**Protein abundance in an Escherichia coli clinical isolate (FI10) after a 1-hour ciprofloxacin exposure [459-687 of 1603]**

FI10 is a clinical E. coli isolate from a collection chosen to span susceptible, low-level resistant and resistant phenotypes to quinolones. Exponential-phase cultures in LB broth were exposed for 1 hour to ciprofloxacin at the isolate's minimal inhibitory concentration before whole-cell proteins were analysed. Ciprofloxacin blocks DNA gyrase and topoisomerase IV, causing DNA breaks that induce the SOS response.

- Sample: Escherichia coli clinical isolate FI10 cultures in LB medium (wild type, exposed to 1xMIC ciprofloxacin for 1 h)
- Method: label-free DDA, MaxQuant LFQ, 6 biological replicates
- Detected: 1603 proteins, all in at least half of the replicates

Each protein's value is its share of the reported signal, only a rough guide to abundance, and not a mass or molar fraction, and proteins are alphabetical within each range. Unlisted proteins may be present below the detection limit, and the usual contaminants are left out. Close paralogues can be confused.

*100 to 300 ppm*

| symbol | protein name |
| --- | --- |
| arnA | Bifunctional UDP-4-amino-4-deoxy-L-arabinose formyltransferase/UDP-glucuronic acid oxidase ArnA |
| aroB | 3-dehydroquinate synthase |
| aroG | 3-deoxy-7-phosphoheptulonate synthase AroG |
| arsC | Arsenate reductase (Glutaredoxin) |
| asd | Aspartate-semialdehyde dehydrogenase |
| asnA | Aspartate--ammonia ligase |
| atpB | F0F1 ATP synthase subunit A |
| bamD | Outer membrane protein assembly factor BamD |
| cheW | Chemotaxis protein CheW |
| cheZ | Protein phosphatase CheZ |
| cmoA | Carboxy-S-adenosyl-L-methionine synthase CmoA |
| cnoX | Chaperedoxin |
| coaBC | Bifunctional phosphopantothenoylcysteine decarboxylase/phosphopantothenate--cysteine ligase CoaBC |
| corA | Magnesium/cobalt transporter CorA |
| cpoB | Cell division protein CpoB |
| cptA | Phosphoethanolamine transferase CptA |
| cpxR | Envelope stress response regulator transcription factor CpxR |
| csrA | Carbon storage regulator CsrA |
| cysB | HTH-type transcriptional regulator CysB |
| dacC | Serine-type D-Ala-D-Ala carboxypeptidase |
| damX | Cell division protein DamX |
| dcp | Peptidyl-dipeptidase Dcp |
| dnaA | Chromosomal replication initiator protein DnaA |
| dnaN | DNA polymerase III subunit beta |
| ECFI10_00551 | bacteriophage lambda Bor protein homolog |
| eco | Serine protease inhibitor ecotin |
| elbB | Isoprenoid biosynthesis glyoxalase ElbB |
| epmA | Elongation factor P--(R)-beta-lysine ligase |
| era |  |
| erpA | Iron-sulfur cluster insertion protein ErpA |
| FAZ83_00840 | YfbU family protein |
| FAZ83_00860 | Pyridoxal phosphate-dependent aminotransferase |
| FAZ83_00875 | NADH-quinone oxidoreductase subunit B |
| FAZ83_01350 | DUF1414 domain-containing protein |
| FAZ83_01875 | Two-component system response regulator |
| FAZ83_02195 | PTS mannose transporter subunit IID |
| FAZ83_02400 | D-hexose-6-phosphate mutarotase |
| FAZ83_03890 | Biopolymer transporter ExbB |
| FAZ83_04035 | Glutathionylspermidine synthase family protein |
| FAZ83_04330 | DUF883 domain-containing protein |
| FAZ83_04395 | Enamine/imine deaminase |
| FAZ83_04755 | Octaprenyl-diphosphate synthase |
| FAZ83_05055 | Oxidoreductase |
| FAZ83_05260 | L-serine ammonia-lyase |
| FAZ83_05910 | 6-phospho-beta-glucosidase |
| FAZ83_06020 | Oxidative stress defense protein |
| FAZ83_06960 | D-alanine--D-alanine ligase B |
| FAZ83_07400 | Molybdopterin adenylyltransferase |
| FAZ83_07960 | Tetratricopeptide repeat protein |
| FAZ83_08235 | Ribonuclease III |
| FAZ83_09330 | Aromatic amino acid transaminase |
| FAZ83_10915 | Glycerol-3-phosphate dehydrogenase |
| FAZ83_11125 | Phosphoglycolate phosphatase |
| FAZ83_11410 | 23S rRNA (Adenine(2030)-N(6))-methyltransferase RlmJ |
| FAZ83_11775 | OmpA family lipoprotein |
| FAZ83_11780 | Bifunctional glyoxylate/hydroxypyruvate reductase B |
| FAZ83_12205 | ABC transporter ATP-binding protein |
| FAZ83_12380 | Lipid A export ATP-binding/permease MsbA |
| FAZ83_14250 | UDP-N-acetylglucosamine 2-epimerase (Non-hydrolyzing) |
| FAZ83_14545 | NAD(P)H-flavin reductase |
| FAZ83_14730 | Molecular chaperone |
| FAZ83_14825 | Rhodanese-related sulfurtransferase |
| FAZ83_15160 | Arginine ABC transporter substrate-binding protein |
| FAZ83_16000 | Ribosome-associated protein |
| FAZ83_16505 | U32 family peptidase |
| FAZ83_16595 | Uridine kinase |
| FAZ83_16680 | 1-deoxy-D-xylulose-5-phosphate synthase |
| FAZ83_16965 | Inosine/guanosine kinase |
| FAZ83_17125 | YebC/PmpR family DNA-binding transcriptional regulator |
| FAZ83_18820 | Aminoacyl-tRNA hydrolase |
| FAZ83_19340 | dUTP diphosphatase |
| FAZ83_19380 | Guanylate kinase |
| FAZ83_19950 | Transcription-repair coupling factor |
| FAZ83_20160 | DUF2498 family protein |
| FAZ83_21035 | Threonylcarbamoyl-AMP synthase |
| FAZ83_21130 | Putative acyl-CoA thioester hydrolase |
| FAZ83_21160 | Pyridoxal phosphatase |
| FAZ83_22680 | NADP-dependent oxaloacetate-decarboxylating malate dehydrogenase |
| FAZ83_23115 | Gamma carbonic anhydrase family protein |
| FAZ83_24120 | dTMP kinase |
| FAZ83_24170 | Alpha/beta hydrolase |
| FAZ83_24275 | PTS mannitol transporter subunit IICBA |
| FAZ83_24295 | YibL family ribosome-associated protein |
| FAZ83_25510 | DUF1040 family protein |
| fdhE | Formate dehydrogenase accessory protein FdhE |
| fnr | Fumarate/nitrate reduction transcriptional regulator Fnr |
| folC | Bifunctional tetrahydrofolate synthase/dihydrofolate synthase |
| folD | Bifunctional methylenetetrahydrofolate dehydrogenase/methenyltetrahydrofolate cyclohydrolase FolD |
| folP | Dihydropteroate synthase |
| folX | Dihydroneopterin triphosphate 2-epimerase |
| fruA | PTS fructose transporter subunit IIBC |
| fruK | 1-phosphofructokinase |
| ftsA | Cell division protein FtsA |
| ftsK | DNA translocase FtsK |
| galE | UDP-glucose 4-epimerase GalE |
| galM | Galactose-1-epimerase |
| glpK | Glycerol kinase GlpK |
| glpX | Class II fructose-bisphosphatase |
| gpsA | NAD(P)H-dependent glycerol-3-phosphate dehydrogenase |
| gshA | Glutamate--cysteine ligase |
| hemC | Hydroxymethylbilane synthase |
| hemE | Uroporphyrinogen decarboxylase |
| hemX | Uroporphyrinogen-III C-methyltransferase |
| hflX |  |
| hfq | RNA chaperone Hfq |
| hinT | Purine nucleoside phosphoramidase |
| hisJ | Histidine ABC transporter substrate-binding protein HisJ |
| hrpA | ATP-dependent RNA helicase HrpA |
| hscB | Co-chaperone HscB |
| hxpB | Hexitol phosphatase HxpB |
| iscA | Iron-sulfur cluster assembly protein IscA |
| iscU | Fe-S cluster assembly scaffold IscU |
| kdgR | DNA-binding transcriptional regulator KdgR |
| kdsB | 3-deoxy-manno-octulosonate cytidylyltransferase |
| lepB | Signal peptidase I |
| ligA | NAD-dependent DNA ligase LigA |
| lptB | LPS export ABC transporter ATP-binding protein |
| lpxA | Acyl-ACP--UDP-N-acetylglucosamine O-acyltransferase |
| malK | Maltose/maltodextrin ABC transporter ATP-binding protein MalK |
| malM | Maltose operon protein MalM |
| metH | Methionine synthase |
| mglB | Galactose/glucose ABC transporter substrate-binding protein MglB |
| mioC | FMN-binding protein MioC |
| mlaC | Phospholipid-binding protein MlaC |
| mlaD | Outer membrane lipid asymmetry maintenance protein MlaD |
| mnmA | tRNA 2-thiouridine(34) synthase MnmA |
| modA | Molybdate ABC transporter substrate-binding protein |
| moeA | Molybdopterin molybdotransferase MoeA |
| mrcB | Bifunctional glycosyl transferase/transpeptidase |
| mtnN | 5-methylthioadenosine/S-adenosylhomocysteine nucleosidase |
| mukE | Chromosome partition protein MukE |
| mukF | Chromosome partition protein MukF |
| murC | UDP-N-acetylmuramate--L-alanine ligase |
| murE | UDP-N-acetylmuramoyl-L-alanyl-D-glutamate--2,6-diaminopimelate ligase |
| nadE | Ammonia-dependent NAD(+) synthetase |
| nagB | Glucosamine-6-phosphate deaminase |
| nagD | Ribonucleotide monophosphatase NagD |
| nagZ | Beta-N-acetylhexosaminidase |
| nanA | N-acetylneuraminate lyase |
| nfsA | Nitroreductase NfsA |
| nudK | GDP-mannose pyrophosphatase NudK |
| nuoE | NADH-quinone oxidoreductase subunit NuoE |
| nuoI | NADH-quinone oxidoreductase subunit NuoI |
| ompR | Two-component system response regulator OmpR |
| oppA | Oligopeptide ABC transporter substrate-binding protein OppA |
| osmY | Molecular chaperone OsmY |
| oxyR | DNA-binding transcriptional regulator OxyR |
| panB | 3-methyl-2-oxobutanoate hydroxymethyltransferase |
| panC | Pantoate--beta-alanine ligase |
| parC | DNA topoisomerase IV subunit A |
| parE | DNA topoisomerase IV subunit B |
| pdxJ | Pyridoxine 5-phosphate synthase |
| pepP | Xaa-Pro aminopeptidase |
| phoP | Two-component system response regulator PhoP |
| pntA | Re/Si-specific NAD(P)(+) transhydrogenase subunit alpha |
| potA | Spermidine/putrescine ABC transporter ATP-binding protein PotA |
| ppnN | Nucleotide 5-monophosphate nucleosidase |
| ppsA | Phosphoenolpyruvate synthase |
| prfB | Peptide chain release factor 2 |
| priS | Hydroxylamine reductase |
| prmB | 50S ribosomal protein L3 N(5)-glutamine methyltransferase |
| proA | Glutamate-5-semialdehyde dehydrogenase |
| proB | Glutamate 5-kinase |
| proC | Pyrroline-5-carboxylate reductase |
| pspA | Phage shock protein PspA |
| pstS | Phosphate ABC transporter substrate-binding protein PstS |
| purL | Phosphoribosylformylglycinamidine synthase |
| purU | Formyltetrahydrofolate deformylase |
| pyrD | Quinone-dependent dihydroorotate dehydrogenase |
| pyrE | Orotate phosphoribosyltransferase |
| queA | tRNA preQ1(34) S-adenosylmethionine ribosyltransferase-isomerase QueA |
| queC | 7-cyano-7-deazaguanine synthase QueC |
| queF | NADPH-dependent 7-cyano-7-deazaguanine reductase QueF |
| raiA | Ribosome-associated translation inhibitor RaiA |
| rdgC | Recombination-associated protein RdgC |
| relA | GTP diphosphokinase |
| rep | DNA helicase Rep |
| rfbA | Glucose-1-phosphate thymidylyltransferase RfbA |
| rffA | dTDP-4-amino-4,6-dideoxygalactose transaminase |
| ribD | Bifunctional diaminohydroxyphosphoribosylaminopyrimidine deaminase/5-amino-6-(5-phosphoribosylamino)uracil reductase RibD |
| ribF | Bifunctional riboflavin kinase/FAD synthetase |
| rimM | Ribosome maturation factor RimM |
| rimP | Ribosome maturation factor RimP |
| rlmB | 23S rRNA (Guanosine(2251)-2-O)-methyltransferase RlmB |
| rlmI | 23S rRNA (Cytosine(1962)-C(5))-methyltransferase RlmI |
| rluB | 23S rRNA pseudouridine(2605) synthase RluB |
| rluD | 23S rRNA pseudouridine(1911/1915/1917) synthase RluD |
| rodZ | Cytoskeleton protein RodZ |
| rraB | Ribonuclease E inhibitor RraB |
| rsfS | Ribosome silencing factor |
| rsmA | 16S rRNA (Adenine(1518)-N(6)/adenine(1519)-N(6))-dimethyltransferase RsmA |
| rsmC | 16S rRNA (Guanine(1207)-N(2))-methyltransferase RsmC |
| rsmF | 16S rRNA (Cytosine(1407)-C(5))-methyltransferase RsmF |
| rsuA | 16S rRNA pseudouridine(516) synthase RsuA |
| sdhB | Succinate dehydrogenase iron-sulfur subunit |
| secF | Protein translocase subunit SecF |
| selD | Selenide, water dikinase SelD |
| sohB | Protease SohB |
| speD | Adenosylmethionine decarboxylase |
| speE | Polyamine aminopropyltransferase |
| sppA | Signal peptide peptidase SppA |
| sspB | ClpXP protease specificity-enhancing factor |
| stpA | DNA-binding protein StpA |
| sufD | Fe-S cluster assembly protein SufD |
| tar | Methyl-accepting chemotaxis protein II |
| tcyJ | Cystine ABC transporter substrate-binding protein |
| thyA | Thymidylate synthase |
| tldD | Metalloprotease TldD |
| treB | PTS trehalose transporter subunit IIBC |
| trmA | tRNA (Uridine(54)-C5)-methyltransferase TrmA |
| trmB | tRNA (Guanosine(46)-N7)-methyltransferase TrmB |
| trmJ | tRNA (Cytosine(32)/uridine(32)-2-O)-methyltransferase TrmJ |
| truD | tRNA pseudouridine(13) synthase TruD |
| ubiD | 4-hydroxy-3-polyprenylbenzoate decarboxylase |
| uspA | Universal stress protein UspA |
| uspG | Universal stress protein UspG |
| uvrB | Excinuclease ABC subunit B |
| wzzE | ECA polysaccharide chain length modulation protein |
| yaaA | Peroxide stress protein YaaA |
| ybiB | DNA-binding protein YbiB |
| yceD | 23S rRNA accumulation protein YceD |
| ydfG | Bifunctional NADP-dependent 3-hydroxy acid dehydrogenase/3-hydroxypropionate dehydrogenase YdfG |
| yegD | Molecular chaperone |
| yejK | Nucleoid-associated protein YejK |
| yfcD | NUDIX hydrolase YfcD |
| yfeX | Porphyrinogen peroxidase |
| yieF | NAD(P)H-dependent chromate oxidoreductase YieF |
| yihI | Der GTPase-activating protein YihI |
| yqfB | UPF0267 protein YqfB |